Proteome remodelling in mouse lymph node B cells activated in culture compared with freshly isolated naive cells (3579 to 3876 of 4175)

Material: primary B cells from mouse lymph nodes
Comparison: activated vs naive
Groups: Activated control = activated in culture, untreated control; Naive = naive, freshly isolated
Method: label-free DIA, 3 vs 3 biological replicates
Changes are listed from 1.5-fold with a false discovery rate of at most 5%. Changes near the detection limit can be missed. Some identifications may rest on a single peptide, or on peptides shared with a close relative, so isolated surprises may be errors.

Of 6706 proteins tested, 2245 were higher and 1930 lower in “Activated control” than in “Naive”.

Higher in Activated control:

| gene name | description | factor |
| --- | --- | --- |
| Eif4b | Eukaryotic translation initiation factor 4B | 1.8x |
| Mrpl21 | Large ribosomal subunit protein bL21m | 1.8x |
| Ubr5 | E3 ubiquitin-protein ligase UBR5 | 1.8x |
| Pitrm1 | Presequence protease, mitochondrial | 1.8x |
| Plaat3 | Phospholipase A and acyltransferase 3 | 1.8x |
| Vgll4 | Transcription cofactor vestigial-like protein 4 | 1.8x |
| Zfr | Zinc finger RNA-binding protein | 1.8x |
| Clic4 | Chloride intracellular channel protein 4 | 1.8x |
| Rusc1 | AP-4 complex accessory subunit RUSC1 | 1.8x |
| Med4 | Mediator of RNA polymerase II transcription subunit 4 | 1.8x |
| Polr2h | DNA-directed RNA polymerases I, II, and III subunit RPABC3 | 1.8x |
| Ndufa4 | Cytochrome c oxidase subunit NDUFA4 | 1.8x |
| Pdpk1 | 3-phosphoinositide-dependent protein kinase 1 | 1.8x |
| Mrpl34 | Large ribosomal subunit protein bL34m | 1.8x |
| Stim2 | Stromal interaction molecule 2 | 1.8x |
| Tdrd3 | Tudor domain-containing protein 3 | 1.8x |
| Ccdc9 | Coiled-coil domain-containing protein 9 | 1.8x |
| Pfdn1 | Prefoldin subunit 1 | 1.8x |
| Sumf2 | Inactive C-alpha-formylglycine-generating enzyme 2 | 1.8x |
| Parp4 | Protein mono-ADP-ribosyltransferase PARP4 | 1.8x |
| Pfdn2 | Prefoldin subunit 2 | 1.8x |
| Wdr45b | WD repeat domain phosphoinositide-interacting protein 3 | 1.7x |
| Arl1 | ADP-ribosylation factor-like protein 1 | 1.7x |
| Rsrc1 | Serine/Arginine-related protein 53 | 1.7x |
| Dhx29 | ATP-dependent RNA helicase DHX29 | 1.7x |
| Phgdh | D-3-phosphoglycerate dehydrogenase | 1.7x |
| Stx8 | Syntaxin-8 | 1.7x |
| Polr1d | DNA-directed RNA polymerases I and III subunit RPAC2 | 1.7x |
| Mrgbp | MRG/MORF4L-binding protein | 1.7x |
| Lrpprc | Leucine-rich PPR motif-containing protein, mitochondrial | 1.7x |
| Zhx2 | Zinc fingers and homeoboxes protein 2 | 1.7x |
| Mcmbp | Mini-chromosome maintenance complex-binding protein | 1.7x |
| Timmdc1 | Complex I assembly factor TIMMDC1, mitochondrial | 1.7x |
| Ddx52 | Probable ATP-dependent RNA helicase DDX52 | 1.7x |
| Fam177a1 | Protein FAM177A1 | 1.7x |
| Rars2 | Probable arginine--tRNA ligase, mitochondrial | 1.7x |
| P4hb | Protein disulfide-isomerase | 1.7x |
| Zdhhc13 | Palmitoyltransferase ZDHHC13 | 1.7x |
| Wdr6 | tRNA (34-2'-O)-methyltransferase regulator WDR6 | 1.7x |
| Carnmt1 | Carnosine N-methyltransferase | 1.7x |
| Sec61g | Protein transport protein Sec61 subunit gamma | 1.7x |
| Ap2s1 | AP-2 complex subunit sigma | 1.7x |
| Tbl2 | Transducin beta-like protein 2 | 1.7x |
| Tpd52l2 | Tumor protein D54 | 1.7x |
| Coro2a | Coronin-2A | 1.7x |
| Wnk1 | Serine/threonine-protein kinase WNK1 | 1.7x |
| Psmd6 | 26S proteasome non-ATPase regulatory subunit 6 | 1.7x |
| Flot2 | Flotillin-2 | 1.7x |
| Nek1 | Serine/threonine-protein kinase Nek1 | 1.7x |
| Ddx19a | ATP-dependent RNA helicase DDX19A | 1.7x |
| Ldha | L-lactate dehydrogenase A chain | 1.7x |
| Fubp1 | Far upstream element-binding protein 1 | 1.7x |
| Cog7 | Conserved oligomeric Golgi complex subunit 7 | 1.7x |
| Lcmt1 | A0A0U1Leucine carboxyl methyltransferase 1 | 1.7x |
| Rpp25l | Ribonuclease P protein subunit p25-like protein | 1.7x |
| Stap1 | Signal-transducing adaptor protein 1 | 1.7x |
| Vps72 | Vacuolar protein sorting-associated protein 72 homolog | 1.7x |
| Nemf | Ribosome quality control complex subunit NEMF | 1.7x |
| Snrpa | U1 small nuclear ribonucleoprotein A | 1.7x |
| Atp6v1c1 | V-type proton ATPase subunit C 1 | 1.7x |
| Lrrc57 | Leucine-rich repeat-containing protein 57 | 1.7x |
| Cdc27 | Cell division cycle protein 27 homolog | 1.7x |
| Mrpl9 | Large ribosomal subunit protein bL9m | 1.7x |
| Ppp4c | Serine/threonine-protein phosphatase 4 catalytic subunit | 1.7x |
| Cfap418 | Cilia- and flagella-associated protein 418 | 1.7x |
| Spast | Spastin | 1.7x |
| Ubxn1 | UBX domain-containing protein 1 | 1.7x |
| Mrpl2 | Large ribosomal subunit protein uL2m | 1.7x |
| Dnajc7 | DnaJ homolog subfamily C member 7 | 1.7x |
| Cnot3 | CCR4-NOT transcription complex subunit 3 | 1.7x |
| Ccdc137 | Coiled-coil domain-containing protein 137 | 1.7x |
| Fgg | Fibrinogen gamma chain | 1.7x |
| Uchl5 | Ubiquitin carboxyl-terminal hydrolase isozyme L5 | 1.7x |
| Ndufb5 | NADH dehydrogenase [ubiquinone] 1 beta subcomplex subunit 5, mitochondrial | 1.7x |
| Ckap5 | Cytoskeleton-associated protein 5 | 1.7x |
| Hsp90aa1 | Heat shock protein HSP 90-alpha | 1.7x |
| Prpf38a | Pre-mRNA-splicing factor 38A | 1.7x |
| Ecsit | Evolutionarily conserved signaling intermediate in Toll pathway, mitochondrial | 1.7x |
| Mta1 | Metastasis-associated protein MTA1 | 1.7x |
| Irag2 | Inositol 1,4,5-triphosphate receptor associated 2 | 1.7x |
| Smg7 | Nonsense-mediated mRNA decay factor SMG7 | 1.7x |
| Cul2 | Cullin-2 | 1.7x |
| Urb2 | E9Q7URB2 ribosome biogenesis 2 homolog (S. cerevisiae) | 1.7x |
| Polr3e | DNA-directed RNA polymerase III subunit RPC5 | 1.7x |
| Surf6 | Surfeit locus protein 6 | 1.7x |
| Calu | Calumenin | 1.7x |
| Myl6 | Myosin light polypeptide 6 | 1.7x |
| Psmc6 | 26S proteasome regulatory subunit 10B | 1.7x |
| Prkcsh | Glucosidase 2 subunit beta | 1.7x |
| Tsen54 | tRNA-splicing endonuclease subunit Sen54 | 1.7x |
| Rpl23 | Large ribosomal subunit protein uL14 | 1.7x |
| Csnk2b | Casein kinase II subunit beta | 1.7x |
| Calr | Calreticulin | 1.7x |
| Ifrd1 | Interferon-related developmental regulator 1 | 1.7x |
| Nfkbid | NF-kappa-B inhibitor delta | 1.7x |
| Tnip2 | TNFAIP3-interacting protein 2 | 1.7x |
| Aprt | Adenine phosphoribosyltransferase | 1.7x |
| Ilrun | Protein ILRUN | 1.7x |
| Btf3l4 | Transcription factor BTF3 homolog 4 | 1.7x |
| Dcaf8 | DDB1- and CUL4-associated factor 8 | 1.7x |
| Rbm4b | RNA-binding protein 4B | 1.7x |
| Chd7 | Chromodomain-helicase-DNA-binding protein 7 | 1.7x |
| Xxylt1 | Xyloside xylosyltransferase 1 | 1.7x |
| Phf23 | PHD finger protein 23 | 1.7x |
| Commd2 | COMM domain-containing protein 2 | 1.7x |
| Phf20l1 | PHD finger protein 20-like protein 1 | 1.7x |
| Grpel1 | GrpE protein homolog 1, mitochondrial | 1.7x |
| Pank1 | Pantothenate kinase 1 | 1.7x |
| Mlf2 | Myeloid leukemia factor 2 | 1.7x |
| Dcaf1 | DDB1- and CUL4-associated factor 1 | 1.7x |
| Agfg1 | Arf-GAP domain and FG repeat-containing protein 1 | 1.7x |
| Snx15 | Sorting nexin-15 | 1.7x |
| Cd84 | SLAM family member 5 | 1.7x |
| Mapkapk3 | MAP kinase-activated protein kinase 3 | 1.7x |
| Cep76 | Centrosomal protein of 76 kDa | 1.7x |
| Creg1 | Protein CREG1 | 1.7x |
| Fastkd2 | FAST kinase domain-containing protein 2, mitochondrial | 1.7x |
| Agps | Alkyldihydroxyacetonephosphate synthase, peroxisomal | 1.7x |
| Hectd1 | E3 ubiquitin-protein ligase HECTD1 | 1.7x |
| Tmem160 | Transmembrane protein 160 | 1.7x |
| Sgta | Small glutamine-rich tetratricopeptide repeat-containing protein alpha | 1.7x |
| Stip1 | Stress-induced-phosphoprotein 1 | 1.7x |
| Rars1 | Arginine--tRNA ligase, cytoplasmic | 1.7x |
| Nup93 | Nuclear pore complex protein Nup93 | 1.7x |
| Unc45a | Protein unc-45 homolog A | 1.7x |
| Ap3s1 | AP-3 complex subunit sigma-1 | 1.7x |
| Cct5 | T-complex protein 1 subunit epsilon | 1.7x |
| Man1a1 | Mannosyl-oligosaccharide 1,2-alpha-mannosidase IA | 1.7x |
| Baz2a | Bromodomain adjacent to zinc finger domain protein 2A | 1.7x |
| Med16 | Mediator of RNA polymerase II transcription subunit 16 | 1.7x |
| Jarid2 | Protein Jumonji | 1.7x |
| Sec63 | Translocation protein SEC63 homolog | 1.7x |
| Csnk2a1 | Casein kinase II subunit alpha | 1.7x |
| Ddx41 | Probable ATP-dependent RNA helicase DDX41 | 1.7x |
| Rbm25 | RNA-binding protein 25 | 1.7x |
| Sppl2b | Signal peptide peptidase-like 2B | 1.7x |
| Lsm3 | U6 snRNA-associated Sm-like protein LSm3 | 1.7x |
| Med17 | Mediator of RNA polymerase II transcription subunit 17 | 1.7x |
| Tlk1 | Serine/threonine-protein kinase tousled-like 1 | 1.7x |
| Nup42 | Nucleoporin NUP42 | 1.7x |
| Pacsin2 | Protein kinase C and casein kinase substrate in neurons protein 2 | 1.6x |
| Tsr1 | Pre-rRNA-processing protein TSR1 homolog | 1.6x |
| Tnpo1 | Transportin-1 | 1.6x |
| N4bp1 | NEDD4-binding protein 1 | 1.6x |
| Timm44 | Mitochondrial import inner membrane translocase subunit TIM44 | 1.6x |
| Eif5 | Eukaryotic translation initiation factor 5 | 1.6x |
| Drap1 | Dr1-associated corepressor | 1.6x |
| Ptpn23 | Tyrosine-protein phosphatase non-receptor type 23 | 1.6x |
| Gnl1 | Guanine nucleotide-binding protein-like 1 | 1.6x |

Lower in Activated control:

| gene name | protein | factor |
| --- | --- | --- |
| Ncoa2 | Nuclear receptor coactivator 2 | 1.7x |
| Osbpl8 | Oxysterol-binding protein-related protein 8 | 1.7x |
| Srsf11 | Q3Serine and arginine-rich splicing factor 11 | 1.7x |
| Znf771 | Zinc finger protein 771 | 1.7x |
| Gpatch1 | G patch domain-containing protein 1 | 1.7x |
| Taf1 | Transcription initiation factor TFIID subunit 1 | 1.7x |
| Adk | Adenosine kinase | 1.7x |
| Fam98c | E9Family with sequence similarity 98, member C | 1.7x |
| Prp4k | Serine/threonine-protein kinase PRP4 homolog | 1.7x |
| Acot13 | Acyl-coenzyme A thioesterase 13 | 1.7x |
| Crtc2 | CREB-regulated transcription coactivator 2 | 1.7x |
| Tapt1 | Transmembrane anterior posterior transformation protein 1 | 1.7x |
| Snrpe | Small nuclear ribonucleoprotein E | 1.7x |
| Lancl2 | LanC-like protein 2 | 1.6x |
| Dcxr | L-xylulose reductase | 1.6x |
| Plekho2 | Pleckstrin homology domain-containing family O member 2 | 1.6x |
| Odf2 | Outer dense fiber protein 2 | 1.6x |
| Icam2 | Intercellular adhesion molecule 2 | 1.6x |
| Jak1 | Tyrosine-protein kinase JAK1 | 1.6x |
| Prkx | cAMP-dependent protein kinase catalytic subunit PRKX | 1.6x |
| Acadm | Medium-chain specific acyl-CoA dehydrogenase, mitochondrial | 1.6x |
| Phykpl | 5-phosphohydroxy-L-lysine phospho-lyase | 1.6x |
| Fermt3 | Fermitin family homolog 3 | 1.6x |
| Nfatc2 | Nuclear factor of activated T-cells, cytoplasmic 2 | 1.6x |
| Xpo7 | Exportin-7 | 1.6x |
| Tprkb | EKC/KEOPS complex subunit Tprkb | 1.6x |
| Acaa1a | 3-ketoacyl-CoA thiolase A, peroxisomal | 1.6x |
| Fcho1 | F-BAR domain only protein 1 | 1.6x |
| Nceh1 | Neutral cholesterol ester hydrolase 1 | 1.6x |
| Cript | Cysteine-rich PDZ-binding protein | 1.6x |
| Tmpo | Lamina-associated polypeptide 2, isoforms beta/delta/epsilon/gamma | 1.6x |
| Faf2 | FAS-associated factor 2 | 1.6x |
| Adprh | ADP-ribosylhydrolase ARH1 | 1.6x |
| Nt5c3a | Cytosolic 5'-nucleotidase 3A | 1.6x |
| Pfkfb2 | 6-phosphofructo-2-kinase/fructose-2,6-bisphosphatase 2 | 1.6x |
| Ppa2 | Inorganic pyrophosphatase 2, mitochondrial | 1.6x |
| Dbi | Acyl-CoA-binding protein | 1.6x |
| Rab5c | Ras-related protein Rab-5C | 1.6x |
| Tmem43 | Transmembrane protein 43 | 1.6x |
| Tbc1d14 | TBC1 domain family member 14 | 1.6x |
| Isoc2a | Isochorismatase domain-containing protein 2A | 1.6x |
| Ptprc | Receptor-type tyrosine-protein phosphatase C | 1.6x |
| Decr1 | 2,4-dienoyl-CoA reductase [(3E)-enoyl-CoA-producing], mitochondrial | 1.6x |
| Ints12 | Integrator complex subunit 12 | 1.6x |
| Acads | Short-chain specific acyl-CoA dehydrogenase, mitochondrial | 1.6x |
| Xrcc1 | DNA repair protein XRCC1 | 1.6x |
| Pcmt1 | Protein-L-isoaspartate(D-aspartate) O-methyltransferase | 1.6x |
| Spr | Sepiapterin reductase | 1.6x |
| Crlf3 | Cytokine receptor-like factor 3 | 1.6x |
| Tagln2 | Transgelin-2 | 1.6x |
| Ube2v2 | Ubiquitin-conjugating enzyme E2 variant 2 | 1.6x |
| Vamp4 | Vesicle-associated membrane protein 4 | 1.6x |
| Uimc1 | BRCA1-A complex subunit RAP80 | 1.6x |
| Brox | BRO1 domain-containing protein BROX | 1.6x |
| Clybl | Citramalyl-CoA lyase, mitochondrial | 1.6x |
| Rbm38 | RNA-binding protein 38 | 1.6x |
| Fdxr | NADPH:adrenodoxin oxidoreductase, mitochondrial | 1.6x |
| Fcho2 | F-BAR domain only protein 2 | 1.6x |
| Rdh13 | Retinol dehydrogenase 13 | 1.6x |
| Pura | Transcriptional activator protein Pur-alpha | 1.6x |
| Vps26c | Vacuolar protein sorting-associated protein 26C | 1.6x |
| Gpx1 | Glutathione peroxidase 1 | 1.6x |
| Fyttd1 | UAP56-interacting factor | 1.6x |
| Wbp2 | WW domain-binding protein 2 | 1.6x |
| Vps35l | VPS35 endosomal protein-sorting factor-like | 1.6x |
| Lcp1 | Plastin-2 | 1.6x |
| Kdm1a | Lysine-specific histone demethylase 1A | 1.6x |
| Psip1 | PC4 and SFRS1-interacting protein | 1.6x |
| Arnt | Aryl hydrocarbon receptor nuclear translocator | 1.6x |
| Dgat1 | Diacylglycerol O-acyltransferase 1 | 1.6x |
| Msh3 | DNA mismatch repair protein Msh3 | 1.6x |
| Zyx | Zyxin | 1.6x |
| Cds2 | Phosphatidate cytidylyltransferase 2 | 1.6x |
| Crem | cAMP-responsive element modulator | 1.6x |
| Tpp1 | Tripeptidyl-peptidase 1 | 1.6x |
| Flnb | Filamin-B | 1.6x |
| Arid2 | AT-rich interactive domain-containing protein 2 | 1.6x |
| Steep1 | STING ER exit protein | 1.6x |
| Smu1 | WD40 repeat-containing protein SMU1 | 1.6x |
| Lasp1 | LIM and SH3 domain protein 1 | 1.6x |
| Acot9 | Acyl-coenzyme A thioesterase 9, mitochondrial | 1.6x |
| Vps8 | Vacuolar protein sorting-associated protein 8 homolog | 1.6x |
| Ugdh | UDP-glucose 6-dehydrogenase | 1.6x |
| Commd5 | COMM domain-containing protein 5 | 1.6x |
| Dnpep | Aspartyl aminopeptidase | 1.6x |
| Fcer2 | Low affinity immunoglobulin epsilon Fc receptor | 1.6x |
| Sap130 | Histone deacetylase complex subunit SAP130 | 1.6x |
| Ndufa12 | NADH dehydrogenase [ubiquinone] 1 alpha subcomplex subunit 12 | 1.6x |
| Hip1r | Huntingtin-interacting protein 1-related protein | 1.6x |
| Idh2 | Isocitrate dehydrogenase [NADP], mitochondrial | 1.6x |
| Capn2 | Calpain-2 catalytic subunit | 1.6x |
| Gstp1 | Glutathione S-transferase P 1 | 1.6x |
| Hnrnpf | Heterogeneous nuclear ribonucleoprotein F | 1.6x |
| Mapk14 | Mitogen-activated protein kinase 14 | 1.6x |
| Plcg2 | 1-phosphatidylinositol 4,5-bisphosphate phosphodiesterase gamma-2 | 1.6x |
| Cat | Catalase | 1.6x |
| Arfgap1 | ADP-ribosylation factor GTPase-activating protein 1 | 1.6x |
| Tmed2 | Transmembrane emp24 domain-containing protein 2 | 1.6x |
| Acsl1 | Long-chain-fatty-acid--CoA ligase 1 | 1.6x |
| Faf1 | FAS-associated factor 1 | 1.6x |
| Abhd10 | Palmitoyl-protein thioesterase ABHD10, mitochondrial | 1.6x |
| Dnajb4 | DnaJ homolog subfamily B member 4 | 1.6x |
| Ykt6 | Synaptobrevin homolog YKT6 | 1.6x |
| Actr3 | Actin-related protein 3 | 1.6x |
| Hnrnpa0 | Heterogeneous nuclear ribonucleoprotein A0 | 1.6x |
| Nherf1 | Na(+)/H(+) exchange regulatory cofactor NHE-RF1 | 1.6x |
| Psmb9 | Proteasome subunit beta type-9 | 1.6x |
| Pygb | Glycogen phosphorylase, brain form | 1.6x |
| Taf2 | Transcription initiation factor TFIID subunit 2 | 1.6x |
| Arhgef6 | Rho guanine nucleotide exchange factor 6 | 1.6x |
| Sod2 | Superoxide dismutase [Mn], mitochondrial | 1.6x |
| Taf9 | Transcription initiation factor TFIID subunit 9 | 1.6x |
| Mydgf | Myeloid-derived growth factor | 1.6x |
| Exoc6 | Exocyst complex component 6 | 1.6x |
| Pbxip1 | Pre-B-cell leukemia transcription factor-interacting protein 1 | 1.6x |
| P01723 | Ig lambda-1 chain V region | 1.6x |
| Tra2b | Transformer-2 protein homolog beta | 1.6x |
| Tsfm | Elongation factor Ts, mitochondrial | 1.6x |
| Zmiz1 | Zinc finger MIZ domain-containing protein 1 | 1.6x |
| Aldh9a1 | 4-trimethylaminobutyraldehyde dehydrogenase | 1.6x |
| H1-3 | Histone H1.3 | 1.6x |
| Cisd2 | CDGSH iron-sulfur domain-containing protein 2 | 1.6x |
| Gtpbp3 | 5-taurinomethyluridine-[tRNA] synthase subunit GTPB3, mitochondrial | 1.6x |
| Dera | Deoxyribose-phosphate aldolase | 1.6x |
| Ptpn11 | Tyrosine-protein phosphatase non-receptor type 11 | 1.6x |
| Nadsyn1 | Glutamine-dependent NAD(+) synthetase | 1.6x |
| As3mt | Arsenite methyltransferase | 1.6x |
| Synj1 | Synaptojanin-1 | 1.6x |
| Rasa2 | Ras GTPase-activating protein 2 | 1.6x |
| Ankrd11 | Ankyrin repeat domain-containing protein 11 | 1.6x |
| Ppip5k2 | Inositol hexakisphosphate and diphosphoinositol-pentakisphosphate kinase 2 | 1.6x |
| Nol12 | Nucleolar protein 12 | 1.6x |
| Smc3 | Structural maintenance of chromosomes protein 3 | 1.6x |
| Tpi1 | Triosephosphate isomerase | 1.6x |
| Znf280d | Zinc finger protein 280D | 1.6x |
| Gnb1 | Guanine nucleotide-binding protein G(I)/G(S)/G(T) subunit beta-1 | 1.6x |
| Abhd11 | sn-1-specific diacylglycerol lipase ABHD11 | 1.6x |
| Mtco2 | Cytochrome c oxidase subunit 2 | 1.6x |
| Pdlim2 | PDZ and LIM domain protein 2 | 1.6x |
| Dctn1 | Dynactin subunit 1 | 1.6x |
| Dcun1d1 | DCN1-like protein 1 | 1.6x |
| Gstt2 | Glutathione S-transferase theta-2 | 1.6x |
| Sgpl1 | Sphingosine-1-phosphate lyase 1 | 1.6x |
| Dpy19l1 | Protein C-mannosyl-transferase DPY19L1 | 1.6x |
| Ppp3ca | Protein phosphatase 3 catalytic subunit alpha | 1.6x |
| Akr1b1 | Aldo-keto reductase family 1 member B1 | 1.6x |
| Hcls1 | Hematopoietic lineage cell-specific protein | 1.6x |
| Tor1aip1 | Torsin-1A-interacting protein 1 | 1.6x |
| Suclg2 | Succinate--CoA ligase [GDP-forming] subunit beta, mitochondrial | 1.6x |